Title: Escherichia coli surA (Chaperone SurA)

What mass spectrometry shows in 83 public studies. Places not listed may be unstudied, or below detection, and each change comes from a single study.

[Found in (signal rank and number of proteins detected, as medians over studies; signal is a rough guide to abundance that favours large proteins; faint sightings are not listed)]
cultured cells (Escherichia coli with Piromyces finnis) | #110 of 1600 (1 study)
cultured cells (Escherichia coli with Escherichia virus T7) | #260 of 2700 (1 study)
cultured cells (Escherichia coli with Eggerthella lenta) | #250 of 1300 (1 study)
cultured cells | #330 of 1600 (69 studies, middle half 240 to 390)
biofilm | #420 of 2100 (2 studies, 340 to 490)
cultured cells (Escherichia coli with Escherichia phage hildybeyeler) | #450 of 2400 (1 study)
adhered cells | #300 of 1000 (1 study)
SNU-C5 cells (Homo sapiens with Escherichia coli) | #4300 of 9100 (1 study)

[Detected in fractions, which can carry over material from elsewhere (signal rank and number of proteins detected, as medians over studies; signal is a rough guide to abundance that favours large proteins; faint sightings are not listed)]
cultured cells, extracellular vesicles | #120 of 660 (2 studies, 55 to 180)
colony biofilm, outer membrane and extracellular matrix | #120 of 610 (1 study)
cultured cells, 20S particles | #180 of 1100 (1 study)
cultured cells, OOPS interphase | #210 of 1100 (1 study)
cultured cells, cell surface | #180 of 700 (1 study)
cultured cells, protein aggregates | #380 of 2400 (1 study)
cultured cells, Tris/Triton X-100-soluble fraction | #230 of 820 (1 study)
culture medium (Escherichia phage lambda with Escherichia coli) | #310 of 1500 (1 study)
cultured cells, insoluble fraction | #380 of 2000 (2 studies, 230 to 530)
cultured cells, soluble fraction | #450 of 2100 (1 study)
cultured cells, membrane vesicles | #440 of 1500 (1 study)
cultured cells, membrane vesicles, gradient fraction 8 | #530 of 2000 (1 study)

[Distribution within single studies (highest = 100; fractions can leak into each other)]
fractions of cultured cells: membrane vesicles, gradient fraction 8 100, membrane vesicles 94, membrane vesicles, gradient fraction 10 84, membranes 84, down to membrane vesicles, gradient fraction 3 32
fractions of cultured cells: Tris/Triton X-100-soluble fraction 100, Tris-soluble fraction 25

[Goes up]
L31 deletion vs wild type [Escherichia coli K-12 MG1655 cells]: 1.5× (n=3)
EPEC-1 infection (2 h) vs uninfected [human SNU-C5 colorectal cancer cells]: 27× (n=2)
EPEC-2 infection (2 h) vs uninfected [human SNU-C5 colorectal cancer cells]: 20× (n=2)
EPEC-1 TirAA infection (2 h) vs uninfected [human SNU-C5 colorectal cancer cells]: 31× (n=2)

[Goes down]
periplasmic hGH production (DsbA signal peptide) vs empty vector [Escherichia coli W3110 Δrha cells carrying a rhamnose-inducible expression vector, grown in LB]: 4.2× (n=3)
periplasmic hGH production (OmpA signal peptide) vs empty vector [Escherichia coli W3110 Δrha cells carrying a rhamnose-inducible expression vector, grown in LB]: 2.6× (n=3)
90 min outgrowth vs stationary phase (0 min) [Escherichia coli K-12 cells growing in LB]: 2× (n=2)
exponential phase vs lag phase [OOPS interphase (protein-RNA adducts) from UV-cross-linked Escherichia coli K-12 DH5α cells grown in M9LB medium]: 1.4× (n=3)
evolved K4Me2 vs K4e parental strain, during mevalonate production [engineered formatotrophic Escherichia coli K4 strains carrying the mevalonate pathway plasmid]: 2.6× (n=4)

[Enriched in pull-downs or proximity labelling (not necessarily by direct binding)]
DXPS-ABP 1 adduct pull-down vs biotin control [pull-downs from Escherichia coli MG1655 lysate with immobilized DXPS-ABP 1 adducts]: 2.2× (n=3, technical repeats)

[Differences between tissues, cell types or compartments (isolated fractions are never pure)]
Tris/Triton X-100-soluble fraction vs Tris-soluble fraction [Escherichia coli K-12 MG1655 cells grown in LB to early stationary phase]: 5.9× higher (n=3)